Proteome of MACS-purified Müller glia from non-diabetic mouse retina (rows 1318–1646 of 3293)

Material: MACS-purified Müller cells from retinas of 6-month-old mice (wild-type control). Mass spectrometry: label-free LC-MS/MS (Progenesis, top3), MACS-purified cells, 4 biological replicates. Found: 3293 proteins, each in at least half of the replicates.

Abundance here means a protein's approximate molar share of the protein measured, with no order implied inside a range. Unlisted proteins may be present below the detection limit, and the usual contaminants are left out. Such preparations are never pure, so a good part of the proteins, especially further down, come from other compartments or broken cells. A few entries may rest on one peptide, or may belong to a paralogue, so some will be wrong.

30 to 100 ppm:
- 1110057K04RIK
- 2210016F16RIK
- 2410015M20RIK
- 2700060E02RIK
- 5730455P16RIK
- ABCA6
- ABCD3
- ABHD12
- ACACA (Acaca)
- ACOT9
- ACSL1
- ADPRHL2 (Adprhl2)
- AGO2
- AGTRAP (Agtrap)
- ALG10B
- ANXA1
- ANXA2
- AP1M1
- AP3S2
- APIP
- ARCN1
- ARF6
- ARHGAP32 (Arhgap32)
- ARL3
- ARL8A
- ARR3
- ATL3
- ATP2B2
- BAG5
- BBS1
- BBS5
- BC026585
- BC030307
- BCS1L
- BDH2
- BRI3BP
- BZW1
- CAB39
- CACNA2D1 (Cacna2d1)
- CBR4
- CCBL2
- CDK5
- CDS1
- CFAP43
- CHD7
- CHMP6
- CNIH4
- CNTFR (Cntfr)
- COL4A3
- COPE
- COX6A1
- CPNE5
- CRLF1
- CTAGE5 (Ctage5)
- CUTC
- CYFIP1 (Cyfip1)
- CYFIP2 (Cyfip2)
- CYP20A1
- CYP27A1
- DCTN3
- DGKE
- DGUOK (Dguok)
- DHRS3
- DIRAS2 (Diras2)
- DTNA
- DYNC1LI2
- ECI3
- EIF3A
- EIF3E
- EIF4A3
- ENTPD2 (Entpd2)
- EPHX1
- EPM2AIP1
- ERAP1
- FADS3
- FAM120A (Family with sequence similarity 120 member A) from Oreochromis niloticus
- FAM159B (Membrane protein FAM159B isoform X2) from Galeopterus variegatus
- FDXR
- FIS1
- FNIP2
- FUNDC1 (Fundc1)
- GABRB2 (Gabrb2)
- GABRB3 (Gabrb3)
- GDE1
- GET4
- GLG1
- GM4950
- GM9833
- GRM5
- GSTK1
- GYG
- H2-KE6
- HAGH
- HCN1
- HIST1H3G
- HMGCL (Hmgcl)
- HNRNPLL (Hnrnpll)
- IQGAP1 (Iqgap1)
- IST1
- ITFG3
- KCND3
- KPNA6
- KRT42
- LAMP2
- LRP1
- LRRTM2 (Lrrtm2)
- MADD
- MAGT1
- MCCC2
- ME3
- MICAL1 (Mical1)
- MIEN1
- MT-CYTB
- MT-ND1
- NAT14
- NCAM1
- NDUFS8 (Ndufs8)
- NEDD4
- NIT2
- NME3
- NPL
- NRAS
- Olfr1040 (Olfactory receptor) from Mus musculus
- OPA3
- PAFAH1B3 (Pafah1b3)
- PCCA
- PCCB
- PDCD4
- PDE6C
- PDHX
- PHACTR4 (Phactr4)
- PI4KA
- PLEC
- PNP
- PPP2R5D
- PRAF2
- PSMB5
- PSMB7
- PSMC3
- PSMC5
- PSMD14
- PSME1
- PTGR2
- PTMA
- RBBP7
- RDH11
- RDH14
- RHOT2
- ROGDI (Rogdi)
- RPL14
- RPL15
- RPL18A
- RPL27
- RPL28
- RPL30
- RPL7
- RPLP1
- RPS15A
- RPS24
- SAR1B
- SCAI
- SEC31A
- SEC61A2
- SEC61B
- SF3A3
- SF3B3
- SIRT2
- SLC12A2
- SLC25A25
- SLC25A27
- SLC6A6
- SMC1A
- SNRNP200 (Snrnp200) from Phyllostomus discolor
- SNRPA (Snrpa)
- SNX1
- SNX2
- SNX27
- SNX5
- SORCS2 (Sorcs2)
- SPEER4D (Speer4d)
- SPNS1
- SPTB
- SRSF7
- STK24
- STT3A
- STXBP3A (Stxbp3a)
- SV2C
- TBRG4
- TCP11L2
- THOC2
- TLN1
- TLN2
- TMBIM1 (Tmbim1)
- TMPRSS13 (Tmprss13)
- TMX4
- TPP2
- TRIM2
- TROVE2 (Trove2)
- TTLL12
- TULP1
- TXNL1
- UBE2K
- UBLCP1 (Ublcp1)
- USO1
- USP5
- VPS13C
- XPNPEP1 (Xpnpep1)
- XPO7
- YIF1B
- YIPF5

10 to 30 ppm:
- 2310061I04RIK
- 9430016H08RIK
- ABCA5
- ABCG2
- ACOT2
- ACOX1
- ACP1
- ALB
- AQP1
- ARGLU1 (Arglu1)
- ARL1
- ARL6
- CDK18
- CERS6
- CLASP1 (Clasp1)
- CLPB
- CMAS
- CMPK1
- CNTN1
- CPOX
- CTSB
- CYGB
- DLG4
- DNAJA4 (Dnaja4)
- DRG1
- EIF4E
- EMC4
- EMC6
- F11R
- FXYD6
- GABRA1 (Gabra1)
- GFAP
- GLRA3
- GRIA4
- GRM2
- GSS
- HDGF
- HINT3
- HNRNPA0 (Hnrnpa0)
- HNRNPH2 (Hnrnph2)
- IER3IP1
- IGLON5 (Iglon5)
- ILVBL (Ilvbl)
- INPP5K
- KDELR1 (Kdelr1)
- KIF21A
- KIF5B
- KTN1
- L2HGDH (L2hgdh)
- LACTB (Lactb)
- LLGL1
- LRRC59
- MAPRE3 (Mapre3)
- MBOAT2 (Mboat2)
- MCCC1
- MGST3
- NACA
- NAGA
- NDUFA1 (Ndufa1)
- NDUFAF2 (Ndufaf2)
- NHLRC2 (Nhlrc2)
- NHSL2
- NIF3L1
- NPLOC4 (Nploc4)
- NUTM1
- PAK3
- PICALM (Picalm)
- PNKD
- PPM1B
- PPM1F
- PPP6R3
- PRPSAP1 (Prpsap1)
- PSMA1
- PSMB6
- PTGES2 (Ptges2)
- PTPN23
- QARS
- RAB32
- RAB8A
- RAB8B
- RMDN1
- ROCK1
- RPRD1B
- RPS6KA4
- SEC24C
- SEC61A1
- SEPT9
- SIGMAR1 (Sigmar1)
- SLC18A3
- SLC25A26
- SLC4A7
- SLC6A17
- SLC9A2
- SMAP1
- SMC3
- SMU1
- SNX6
- SORD
- SORL1
- SPCS2
- SRPRB (Srprb)
- SRSF3
- STXBP2 (Stxbp2)
- SULT1C2
- TMEM11
- TMEM261 (Transmembrane protein 261)
- TOM1L2
- TOMM40L
- TRAP1
- TTYH3
- TXNRD2 (Txnrd2)
- UBAC2
- UBE2D3
- UBE2I
- UBE2V1
- UNC119
- UTRN
- VAMP7
- XRCC5